# Predicted protein (LOC123428006), Hordeum vulgare

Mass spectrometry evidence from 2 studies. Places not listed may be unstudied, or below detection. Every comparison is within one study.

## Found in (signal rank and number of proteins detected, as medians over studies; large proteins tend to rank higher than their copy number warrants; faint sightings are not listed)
  root — rank 560 of 1900 (1 study)
  shoot — rank 580 of 1800 (1 study)
  root tip — rank 1800 of 3900 (1 study)